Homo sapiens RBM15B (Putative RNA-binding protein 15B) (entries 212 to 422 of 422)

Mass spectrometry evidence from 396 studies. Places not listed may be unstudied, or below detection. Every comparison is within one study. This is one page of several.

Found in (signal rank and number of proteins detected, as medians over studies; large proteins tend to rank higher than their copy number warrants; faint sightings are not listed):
dermal fibroblasts: #4000 of 5900 (1 study)
osteoblasts: #4400 of 7100 (1 study)
KM12C cells: #4300 of 6800 (1 study)
giant cell tumor of bone cells: #4400 of 7000 (1 study)
SK-N-BE(2) cells: #4100 of 6000 (1 study)
KG-1a cells: #4100 of 6000 (1 study)
liver sinusoidal endothelial cells: #4400 of 6800 (1 study)
MDA-MB-231 cells: #4600 of 7300 (6 studies, 3100 to 5300)
lung endothelial cells: #5000 of 8500 (1 study)
Calu-3 cells: #4600 of 7400 (1 study)
mesangial cells: #4500 of 6800 (1 study)
QBI-293 cells: #4500 of 7000 (1 study)
PC-3 cells: #4700 of 7500 (4 studies, 3800 to 5700)
dermal microvascular endothelial cells: #4400 of 6700 (2 studies, 4400 to 4500)
Flp-In 293 cells: #4800 of 7700 (1 study)
kidney endothelial cells: #5000 of 8500 (1 study)
OVCAR-8 cells: #4400 of 6600 (1 study)
A549-ACE2 cells (Homo sapiens with Severe acute respiratory syndrome coronavirus 2): #4300 of 6300 (1 study)
MFM223 and MDA-MB-231 cells: #4600 of 6900 (1 study)
aortic endothelial cells: #5100 of 8600 (1 study)
OPM-2 cells: #4900 of 8100 (1 study)
synovial membrane: #4600 of 7000 (1 study)
cultured cancer cells: #5000 of 8300 (1 study)
LP-1 cells: #5000 of 8100 (1 study)
brain endothelial cells: #5100 of 8500 (1 study)
metastatic pancreatic ductal adenocarcinoma tumor: #4600 of 7000 (1 study)
SK-MEL-147 cells: #5000 of 8000 (1 study)
colon organoids: #4800 of 7500 (1 study)
pancreatic islets: #4700 of 6900 (1 study)
endothelial colony forming cells: #5100 of 8300 (1 study)
HaCaT cells: #5400 of 9000 (2 studies, 5000 to 5700)
renal proximal tubular epithelial cells: #4900 of 7500 (1 study)
renal proximal tubular epithelial cells (Homo sapiens with BK polyomavirus): #4900 of 7500 (1 study)
KM12SM cells: #4700 of 6700 (1 study)
EBC-1 cells: #4800 of 7100 (1 study)
cardiac endothelial cells: #5300 of 8400 (1 study)
urothelial cells: #5100 of 7500 (1 study)
iPSC-derived macrophages: #5600 of 9100 (1 study)
liver endothelial cells: #5400 of 8400 (1 study)
HMC3 cells: #5300 of 8200 (1 study)
blood outgrowth endothelial cells: #5500 of 8300 (1 study)
urothelial cells (Homo sapiens with BK polyomavirus): #5200 of 7500 (1 study)
cholangiocytes: #5200 of 7500 (1 study)
NCI-H1975 cells: #5500 of 7900 (1 study)
prefrontal cortex: #5700 of 8500 (1 study)
ovarian tumor: #6200 of 8900 (1 study)

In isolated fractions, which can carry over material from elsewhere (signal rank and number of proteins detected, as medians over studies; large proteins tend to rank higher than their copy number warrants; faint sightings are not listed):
RPE1 cells, chromatin: #690 of 4600 (1 study)
Huh7 cells, nucleus: #690 of 4200 (1 study)
HEK293 cells, polysome fractions 11-20: #570 of 2300 (1 study)
HEK293 cells, polysome fractions 9-10: #850 of 2900 (1 study)
HEK293F cells, nucleus: #1400 of 5100 (1 study)
fibroblasts, nucleus (Homo sapiens with Murine respirovirus): #1700 of 6600 (1 study)
fibroblasts, nucleus: #1800 of 6600 (1 study)

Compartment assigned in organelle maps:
nucleus: U2OS cells, NCI-H2009 cells, NCI-H727 cells, Flp-In 293 cells, iNeurons, CFBE41o- cells

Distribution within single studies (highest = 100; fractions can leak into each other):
Jurkat cells 100, HEK293T cells 59, SK-N-AS cells 47, CAL-33 cells 35
HEK293T cells 100, RPE1 cells 99, U2OS cells 72, HCT116 cells 41
PANC-1 cells 100, HPAC cells 43, MIA PaCa-2 cells 19, Panc 10.05 cells 16, down to SW1990 cells 1
fractions of neural stem cells: nucleus 100, whole 29, cytosol 18

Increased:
22Rv1 prostate cancer cells vs benign RWPE-1 cells, both in MEM, in human 22Rv1 prostate cancer cells vs human RWPE-1 benign prostate epithelial cells: 3.4x (n=3)
day 25 vs day 0 of differentiation, in human cerebral organoids derived from stem cells: 1.3x (n=4)
embryoid bodies vs iPSCs, in embryoid bodies differentiated from human hi12 iPSCs vs human hi12 induced pluripotent stem cells: 1.6x (n=3)
invasive carcinoma vs FOXJ1-negative epithelium, in laser-microdissected epithelial cells from human fallopian tube lesions and high-grade serous carcinoma: 1.5x (n=6)
cPDS vs untreated, in human HEK293T cells: 1.7x (n=5)
10 µM DUBTAC A1 (48 h) vs DMSO, in human Huh7 cells: 1.7x (n=3)
Ngn2-induced neurons (18 days) vs hiPSCs, in human hiPSC-derived Ngn2-induced neurons vs human hiPSCs: 3.8x (n=2)
day 4 vs day 0 of neuronal differentiation, in H9 human embryonic stem cells differentiating into induced neurons by NGN2 induction: 1.4x (n=2)
day 6 vs day 0 of neuronal differentiation, in H9 human embryonic stem cells differentiating into induced neurons by NGN2 induction: 1.7x (n=2)
day 8 vs day 0 of neuronal differentiation, in H9 human embryonic stem cells differentiating into induced neurons by NGN2 induction: 1.6x (n=2)
day 10 vs day 0 of neuronal differentiation, in H9 human embryonic stem cells differentiating into induced neurons by NGN2 induction: 1.6x (n=2)
day 12 vs day 0 of neuronal differentiation, in H9 human embryonic stem cells differentiating into induced neurons by NGN2 induction: 1.9x (n=2)
iPSC 201B7 vs parental dermal fibroblasts, in human induced pluripotent stem cells 201B7 vs human dermal fibroblasts HDF1388 in culture: 2.6x (n=3)
day 7 of neuronal differentiation vs undifferentiated iPSCs, in human KOLF2.1J iPSCs differentiated into neurons in culture: 1.7x (n=5)
day 3 vs day 0 of doxycycline-induced NGN3 differentiation, in human NGN3-inducible iPSC-derived neurons (NGN3m line) differentiated in culture: 1.5x (n=3)
day 5 vs day 0 of doxycycline-induced NGN3 differentiation, in human NGN3-inducible iPSC-derived neurons (NGN3m line) differentiated in culture: 3.2x (n=3)
day 5 vs day 3 of doxycycline-induced NGN3 differentiation, in human NGN3-inducible iPSC-derived neurons (NGN3m line) differentiated in culture: 2.1x (n=3)
day 7 of differentiation vs day 0 iPSCs, in human Ff-I01 iPSCs differentiated into hepatocyte-like cells in 2D culture: 1.8x (n=3)
day 9 of differentiation vs day 0 iPSCs, in human Ff-I01 iPSCs differentiated into hepatocyte-like cells in 2D culture: 1.8x (n=3)
day 11 of differentiation vs day 0 iPSCs, in human Ff-I01 iPSCs differentiated into hepatocyte-like cells in 2D culture: 1.7x (n=3)
day 13 of differentiation vs day 0 iPSCs, in human Ff-I01 iPSCs differentiated into hepatocyte-like cells in 2D culture: 1.5x (n=3)
LNCaP prostate cancer cells vs benign RWPE-1 cells, both in MEM, in human LNCaP prostate cancer cells vs human RWPE-1 benign prostate epithelial cells: 2.3x (n=3)
day 15 of differentiation vs day 0, wild type, in human LUHMES cells differentiated towards neurons in culture: 1.9x (n=3)
PC3 prostate cancer cells vs benign RWPE-1 cells, both in MEM, in human PC3 prostate cancer cells vs human RWPE-1 benign prostate epithelial cells: 2x (n=3)
retinoic acid (7 days) vs vehicle, in human SH-SY5Y neuroblastoma cells: quantified only in RA 7 d (n=3)
differentiated vs undifferentiated, wild type, in human SH-SY5Y neuroblastoma cells: 1.8x (n=3)
TBXT-inhibiting DARPin D4 vs control DARPin E3_5, both with IGFBP3 knockout, in human UM-Chor1 chordoma cells expressing Cas9: 1.7x (n=3)
TA shRNA knockdown vs wild type (10 days), in human WaGa Merkel cell carcinoma cells: 1.6x (n=3)

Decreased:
20 µM E2 vs untreated, in human BT474 breast cancer cells: 1.7x (n=4)
cortical organoids (BrainPhys medium) vs undifferentiated iPSCs, in 10-week cortical organoids differentiated from human induced pluripotent stem cells vs human induced pluripotent stem cells (UCLiOO017-A-1 line): 1.9x (n=3)
menadione vs untreated, in human DU145 prostate cancer cells: 1.5x (n=4)
BRG1 knockout after 8 months vs early time point, in human HCT116 colorectal cancer cells: 1.4x (n=2)
14 days on 2D polystyrene vs day 0, in CD34-positive hematopoietic stem cells from mobilized peripheral blood of healthy donors, expanded in vitro: 1.5x (n=4)
14 days on 3D PDMS scaffolds vs day 0, in CD34-positive hematopoietic stem cells from mobilized peripheral blood of healthy donors, expanded in vitro: 1.6x (n=4)
PSTK knockout vs wild type, both treated with BSO, in human HT-1080 cells: 2.5x (n=5)
Inflachromene (5 days) vs untreated, in proliferative early-passage human IMR90 lung fibroblasts: 1.6x (n=3)
day 60 vs day 5 of maturation, cTnC D65A mutant, in human iPSC-derived cardiomyocytes: 25x (n=3)
iPSC-derived endothelial cells (day 21) vs undifferentiated iPSCs, in human iPSC-derived endothelial cells vs human induced pluripotent stem cells: 2.9x (n=3)
differentiation day 4 (96 h) vs proliferating myoblasts (day -1), in immortalized human KM155C25 skeletal muscle satellite cells: 1.4x (n=3)
palbociclib (7 days) vs DMSO, in serum-containing medium, in human MDA-MB-231 breast cancer cells: 1.5x (n=2)
palbociclib (7 days) vs DMSO, serum-free medium for the last 24 h, in human MDA-MB-231 breast cancer cells: 1.4x (n=3)
day 59 duct-like organoids vs day 13 pancreatic progenitors, in pancreatic cells differentiated in vitro from human embryonic stem cell line HUES8: 1.4x (n=3)
day 18 vs day 0 of neuronal induction, 2D culture, in human ReNcell neural stem cells differentiated into neurons: 1.5x (n=2)
palbociclib 6 days vs 2 days, in human RPE1 cells arrested in G1 with palbociclib: 1.5x (n=3)
palbociclib alone (enlarged) vs palbociclib plus Torin1 for 6 days, in human RPE1 cells arrested in G1 with palbociclib: 1.5x (n=3)
enlarged cells vs contact-inhibited cells, both in palbociclib for 6 days, in human RPE1 cells arrested in G1 with palbociclib: 1.6x (n=3)

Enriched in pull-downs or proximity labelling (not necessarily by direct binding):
XIST RNA FISH+ labeling vs control, in streptavidin pull-downs of biotinylated proteins from fixed human cultured cells: 8.9x (n=3)
SpCas9-Flag pull-down vs negative control pull-down, in anti-FLAG pull-downs from human DU145 cells: 6x (n=3)
BirA*-ARGLU1 pull-down vs BirA* alone, both vehicle-treated, in BioID streptavidin pull-downs of BirA*-ARGLU1 from human Flp-In T-REx 293 cells vs streptavidin pull-downs of BirA* control from human Flp-In T-REx 293 cells: quantified only in ARGLU1 vehicle (n=2)
ADAR1 p110 wild-type bait vs GFP control bait, no interferon, in tagged-bait pull-downs from human Flp-In T-REx 293 cells: quantified only in p110 WT untreated (n=3)
ADAR1 p110 wild-type bait vs GFP control bait, interferon treated, in tagged-bait pull-downs from human Flp-In T-REx 293 cells: quantified only in p110 WT IFN (n=3)
YAP1 antibody IP in parental cells vs YAP1 antibody IP in YAP1 knockout cells, in endogenous immunopurifications from human HEK293A cells: quantified only in YAP1 IP (n=3)
N-terminal BirA-PAX3-FOXO1 proximity labelling vs BirA alone, in streptavidin pull-downs of biotinylated proteins from human HEK293T cells: quantified only in N-BirA PAX3-FOXO1 (n=4)
C-terminal BirA-PAX3-FOXO1 proximity labelling vs BirA alone, in streptavidin pull-downs of biotinylated proteins from human HEK293T cells: quantified only in C-BirA PAX3-FOXO1 (n=4)
organic solvent extraction followed by Ti4+-IMAC capture vs total cell lysate, in human 293T cells: 21x (n=3)
Flag-YTHDC1 pull-down vs empty vector pull-down, in anti-FLAG pull-downs from human HEK293T cells: 6.1x (n=3)
EV RNA-tagged pull-down vs control, 1 h co-incubation, in RNA-binding protein pull-downs from human Jurkat T cells co-incubated with EVs from RBE cells: 4.2x (n=3)
EV RNA-tagged pull-down vs control, 3 h co-incubation, in RNA-binding protein pull-downs from human Jurkat T cells co-incubated with EVs from RBE cells: 5.6x (n=3)
ERα-Flag BAR without doxycycline vs with doxycycline (ERα-Flag silenced), in anti-Flag BAR pull-downs from human MCF7-Tet-Off cells with inducible ERα-Flag: quantified only in ERα-Flag expressed (n=3)
SRSF7-GFP pull-down vs GFP alone, both with DMSO-free untreated cells, in anti-GFP pull-downs from human MDA-MB-231 cells expressing SRSF7-GFP vs anti-GFP pull-downs from human MDA-MB-231 cells expressing GFP: quantified only in SRSF7-GFP DMSO (n=4)
HA-RPB3 pull-down vs untagged control pull-down, in anti-HA pull-downs of the chromatin fraction from human U2OS SPT6-AID cells: 2.4x (n=3)

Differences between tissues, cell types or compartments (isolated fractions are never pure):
nucleus vs cytosol, resting cells, in Homo sapiens CD4+ T cells: 6.5x higher (n=3)
isolated cerebral vessels vs bulk cortical tissue, in cortical brain tissue of healthy adult humans: 2.8x higher (n=4)
nucleus vs cytoplasm in mock-infected cells, in Homo sapiens cultured cells: quantified only in mock nucleus (n=4)
nuclear fraction vs cytoplasmic fraction, in Homo sapiens HEK293F cells: quantified only in nucleus input (n=4)
HUVECs vs iPSCs, in Homo sapiens: 3.8x lower (n=3)
CD44-negative GLAST-negative oligodendrocyte-like cells vs CD44-positive GLAST-positive astrocyte-like cells, in sorted cells of the IDH1-mutant astrocytoma-derived line LGG275 after growth factor withdrawal: 2.1x higher (n=3)
nucleus vs whole cell input, in human neural stem cells: 3.1x higher (n=4)
nucleus vs cytosol, in human neural stem cells: 5.4x higher (n=4)

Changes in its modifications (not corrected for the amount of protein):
S10 phosphorylation (Q8NDT2): MRTX1257 (24 h) vs DMSO, in human MIA PaCa-2 pancreatic cancer cells: 2.8x higher (n=4)
S10 phosphorylation (Q8NDT2): okadaic acid vs untreated, in human retinal pigment epithelial cells: 1.7x lower (n=3)
S10 phosphorylation (Q8NDT2): 4 days vs 0 min of differentiation, in human pluripotent stem cells differentiating into cerebral organoids: 1.4x higher (n=4)
S109 phosphorylation (Q8NDT2): activation for 15 min vs unstimulated, in human Jurkat T cells: 3.9x higher (n=3)
S109 phosphorylation (Q8NDT2): activation for 6 h vs unstimulated, in human Jurkat T cells: 3.5x higher (n=3)
S109 phosphorylation (Q8NDT2): activation for 18 h vs unstimulated, in human Jurkat T cells: 2.8x higher (n=3)
S109 phosphorylation (Q8NDT2): USP7 inhibitor (4 h) vs untreated, in human retinal pigment epithelial cells: 1.4x lower (n=2)
S109 phosphorylation (Q8NDT2): okadaic acid vs untreated, in human retinal pigment epithelial cells: 1.4x lower (n=3)
S109 phosphorylation (Q8NDT2): differentiated adipocytes (solvent) vs preadipocytes, in differentiated human SGBS adipocytes at day 12 vs human SGBS preadipocytes: quantified only in preadipocytes (n=4)
S109 phosphorylation (Q8NDT2): 4 days vs 0 min of differentiation, in human pluripotent stem cells differentiating into cerebral organoids: 1.5x higher (n=4)
S109 phosphorylation (Q8NDT2): 8 days vs 0 min of differentiation, in human pluripotent stem cells differentiating into cerebral organoids: 1.5x higher (n=4)
S109 phosphorylation (Q8NDT2): LB-100 (4 µM, 12 h) vs untreated, in human SW-480 colorectal adenocarcinoma cells: 1.5x lower (n=4)
S113 phosphorylation (Q8NDT2): USP7 inhibitor (4 h) vs untreated, in human retinal pigment epithelial cells: 1.7x lower (n=2)
S113 phosphorylation (Q8NDT2): 2 µM rosiglitazone vs solvent control, in differentiated human SGBS adipocytes at day 12: 2.1x higher (n=4)
S113 phosphorylation (Q8NDT2): SCF (30 min) vs untreated, in human skin-derived mast cells cultured from skin: 1.7x lower (n=3)
S113 phosphorylation (Q8NDT2): SCF (30 min) vs untreated, in human skin-derived mast cells cultured from foreskin tissue: 1.7x lower (n=3)
S230 phosphorylation (Q8NDT2): 10% serum (10 min) vs untreated, in human BT-474 cells: 22x higher (n=4)
S230 phosphorylation (Q8NDT2): 10% serum (10 min) vs untreated, in human cardiac myocytes (HCM) in culture: 340x higher (n=4)
S265 phosphorylation (Q8NDT2): FGF4 (1 h) vs untreated, in human MCF-7 breast cancer cells: 1.6x higher (n=3)
S265 phosphorylation (Q8NDT2): cisplatin for 24 h vs untreated, V5 control cells, in human OVCAR5 ovarian cancer cells: 2.7x higher (n=4)
S265 phosphorylation (Q8NDT2): cisplatin for 24 h vs untreated, V5-CT45 cells, in human OVCAR5 ovarian cancer cells: 3.4x higher (n=4)
S265 phosphorylation (Q8NDT2): USP7 inhibitor (2 h) vs untreated, in human retinal pigment epithelial cells: 1.4x lower (n=3)
S265 phosphorylation (Q8NDT2): USP7 inhibitor (4 h) vs untreated, in human retinal pigment epithelial cells: 1.5x lower (n=2)
S265 phosphorylation (Q8NDT2): okadaic acid vs untreated, in human retinal pigment epithelial cells: 1.6x higher (n=3)
S265 phosphorylation (Q8NDT2): SCF (8 min) vs untreated, in human skin-derived mast cells cultured from skin: 3x higher (n=3)
S265 phosphorylation (Q8NDT2): SCF (8 min) vs untreated, in human skin-derived mast cells cultured from foreskin tissue: 3x higher (n=3)
S265 phosphorylation (Q8NDT2): LB-100 (4 µM, 12 h) vs untreated, in human SW-480 colorectal adenocarcinoma cells: 1.8x lower (n=4)
S265 phosphorylation (Q8NDT2): 10 µM ALGERNON (72 h) vs untreated, in human U251 glioblastoma cells: 1.6x lower (n=4)
S267 phosphorylation (Q8NDT2): cisplatin for 24 h vs untreated, V5 control cells, in human OVCAR5 ovarian cancer cells: 1.9x higher (n=4)
S267 phosphorylation (Q8NDT2): cisplatin for 24 h vs untreated, V5-CT45 cells, in human OVCAR5 ovarian cancer cells: 2.1x higher (n=4)
S267 phosphorylation (Q8NDT2): okadaic acid vs untreated, in human retinal pigment epithelial cells: 1.3x higher (n=3)
S267 phosphorylation (Q8NDT2): 2 µM rosiglitazone vs solvent control, in differentiated human SGBS adipocytes at day 12: 2.5x lower (n=4)
S267 phosphorylation (Q8NDT2): SCF (30 min) vs untreated, in human skin-derived mast cells cultured from skin: 1.7x higher (n=3)
S267 phosphorylation (Q8NDT2): SCF (30 min) vs untreated, in human skin-derived mast cells cultured from foreskin tissue: 1.7x higher (n=3)
S267 phosphorylation (Q8NDT2): LB-100 (4 µM, 12 h) vs untreated, in human SW-480 colorectal adenocarcinoma cells: 1.8x lower (n=4)
S504 phosphorylation (Q8NDT2): 10% serum (10 min) vs untreated, in human DLD-1 cells: 1.6x higher (n=4)
S504 phosphorylation (Q8NDT2): 10% serum (10 min) vs untreated, in human ML-1 cells: 4x higher (n=4)
S552 phosphorylation (Q8NDT2): MRTX1257 (24 h) vs DMSO, in human NCI-H358 lung cancer cells: 1.7x lower (n=4)
S552 phosphorylation (Q8NDT2): vvDD-IL2 vaccinia virus infection vs mock, in human PANC-1 pancreatic carcinoma cells: 1.5x lower (n=4)
S552 phosphorylation (Q8NDT2): DYRK1B-SFB overexpression (doxycycline, 36 h) vs DYRK1B control line, in human RPE1 epithelial cells: 1.7x lower (n=2)
S552 phosphorylation (Q8NDT2): DYRK1A(WT)-SFB overexpression vs parental, in human RPE-1 retinal pigment epithelial cells: 1.7x lower (n=4)
S552 phosphorylation (Q8NDT2): kinase-dead DYRK1A(K188R)-SFB vs wild-type DYRK1A-SFB overexpression, in human RPE-1 retinal pigment epithelial cells: 1.6x higher (n=4)
S552 phosphorylation (Q8NDT2): LB-100 (4 µM, 12 h) vs untreated, in human SW-480 colorectal adenocarcinoma cells: 1.6x lower (n=4)
S552 phosphorylation (Q8NDT2): MRTX1257 (72 h) vs DMSO, in human SW837 colorectal cancer cells: 1.7x lower (n=4)
S552 phosphorylation (Q8NDT2): lipid-tethered Siglec-9 glycopolypeptide vs vehicle, both with LPS for 5 min, in CMAS knockout THP-1 macrophages stimulated with LPS: 1.3x higher (n=3)
S562 phosphorylation (Q8NDT2): 10% serum (10 min) vs untreated, in human cardiac myocytes (HCM) in culture: 4.9x higher (n=4)
S562 phosphorylation (Q8NDT2): VEGFA (15 min) vs untreated, in human coronary artery endothelial cells in culture: quantified only in VEGFA 15 min (n=4)
S562 phosphorylation (Q8NDT2): 10% serum (10 min) vs untreated, in human DLD-1 cells: 1.5x higher (n=4)
S562 phosphorylation (Q8NDT2): 10% serum (10 min) vs untreated, in human HaCaT cells: 2.6x higher (n=4)
S562 phosphorylation (Q8NDT2): glucagon vs vehicle, in human hepatocellular carcinoma cells, phosphopeptide-enriched: 3.1x higher (n=4)
S562 phosphorylation (Q8NDT2): FGF4 (1 h) vs untreated, in human MCF-7 breast cancer cells: 2.7x higher (n=3)
S562 phosphorylation (Q8NDT2): 10% serum (10 min) vs untreated, in human MIA PaCa-2 cells: 1.6x higher (n=4)
S562 phosphorylation (Q8NDT2): 10% serum (10 min) vs untreated, in human ML-1 cells: 1.7x higher (n=4)
S562 phosphorylation (Q8NDT2): vvDD-IL2 vaccinia virus infection vs mock, in human PANC-1 pancreatic carcinoma cells: 1.7x higher (n=4)
S562 phosphorylation (Q8NDT2): DYRK1A(WT)-SFB overexpression vs parental, in human RPE-1 retinal pigment epithelial cells: 1.5x lower (n=4)
S562 phosphorylation (Q8NDT2): kinase-dead DYRK1A(K188R)-SFB vs wild-type DYRK1A-SFB overexpression, in human RPE-1 retinal pigment epithelial cells: 1.5x higher (n=4)
S562 phosphorylation (Q8NDT2): differentiated adipocytes (solvent) vs preadipocytes, in differentiated human SGBS adipocytes at day 12 vs human SGBS preadipocytes: 25x lower (n=4)
S562 phosphorylation (Q8NDT2): 4 days vs 0 min of differentiation, in human pluripotent stem cells differentiating into cerebral organoids: 1.3x higher (n=4)
S562 phosphorylation (Q8NDT2): 8 days vs 0 min of differentiation, in human pluripotent stem cells differentiating into cerebral organoids: 1.4x higher (n=4)
S572 phosphorylation (Q8NDT2): vvDD-IL2 vaccinia virus infection vs mock, in human PANC-1 pancreatic carcinoma cells: 1.3x higher (n=4)
S609 phosphorylation (Q8NDT2): cisplatin for 24 h vs untreated, V5-CT45 cells, in human OVCAR5 ovarian cancer cells: 1.8x lower (n=4)
S609 phosphorylation (Q8NDT2): USP7 inhibitor (2 h) vs untreated, in human retinal pigment epithelial cells: 1.7x lower (n=3)
S609 phosphorylation (Q8NDT2): USP7 inhibitor (4 h) vs untreated, in human retinal pigment epithelial cells: 1.8x lower (n=2)
S609 phosphorylation (Q8NDT2): differentiated adipocytes (solvent) vs preadipocytes, in differentiated human SGBS adipocytes at day 12 vs human SGBS preadipocytes: quantified only in preadipocytes (n=4)
S609 phosphorylation (Q8NDT2): 4 days vs 0 min of differentiation, in human pluripotent stem cells differentiating into cerebral organoids: 1.6x higher (n=4)
S609 phosphorylation (Q8NDT2): 8 days vs 0 min of differentiation, in human pluripotent stem cells differentiating into cerebral organoids: 1.8x higher (n=4)
S609 phosphorylation (Q8NDT2): LB-100 (4 µM, 12 h) vs untreated, in human SW-480 colorectal adenocarcinoma cells: 1.9x lower (n=4)
S609 phosphorylation (Q8NDT2): MRTX1257 (72 h) vs DMSO, in human SW837 colorectal cancer cells: 1.6x lower (n=4)
S641 phosphorylation (Q8NDT2): 4 days vs 0 min of differentiation, in human pluripotent stem cells differentiating into cerebral organoids: 1.6x higher (n=4)
S641 phosphorylation (Q8NDT2): 8 days vs 0 min of differentiation, in human pluripotent stem cells differentiating into cerebral organoids: 1.9x higher (n=4)
S650 phosphorylation (Q8NDT2): DYRK1B-SFB overexpression (doxycycline, 36 h) vs DYRK1B control line, in human RPE1 epithelial cells: 1.8x higher (n=2)
S81 phosphorylation (Q8NDT2): 1 day vs 0 min of differentiation, in human pluripotent stem cells differentiating into cerebral organoids: 1.4x higher (n=4)
S81 phosphorylation (Q8NDT2): 4 days vs 0 min of differentiation, in human pluripotent stem cells differentiating into cerebral organoids: 2.2x higher (n=4)
S81 phosphorylation (Q8NDT2): 8 days vs 0 min of differentiation, in human pluripotent stem cells differentiating into cerebral organoids: 2.4x higher (n=4)
S9 phosphorylation (Q8NDT2): 8 days vs 0 min of differentiation, in human pluripotent stem cells differentiating into cerebral organoids: 1.6x higher (n=4)
T238 phosphorylation (Q8NDT2): 10% serum (10 min) vs untreated, in human cardiac myocytes (HCM) in culture: 6.7x lower (n=4)
T238 phosphorylation (Q8NDT2): MRTX1257 (24 h) vs DMSO, in human NCI-H358 lung cancer cells: 1.5x higher (n=4)
T532 phosphorylation (Q8NDT2): activation for 18 h vs unstimulated, in human Jurkat T cells: 1.9x lower (n=3)
T532 phosphorylation (Q8NDT2): P3H1 siRNA vs control siRNA, in human MIA PaCa-2 pancreatic cancer cells: 5.5x higher (n=3)
T551 phosphorylation (Q8NDT2): MRTX1257 (24 h) vs DMSO, in human NCI-H358 lung cancer cells: 1.5x lower (n=4)
T551 phosphorylation (Q8NDT2): USP7 inhibitor (4 h) vs untreated, in human retinal pigment epithelial cells: 1.4x lower (n=2)
T551 phosphorylation (Q8NDT2): okadaic acid vs untreated, in human retinal pigment epithelial cells: 1.5x lower (n=3)
T631 phosphorylation (Q8NDT2): 4 days vs 0 min of differentiation, in human pluripotent stem cells differentiating into cerebral organoids: 1.5x higher (n=4)
T631 phosphorylation (Q8NDT2): 8 days vs 0 min of differentiation, in human pluripotent stem cells differentiating into cerebral organoids: 1.6x higher (n=4)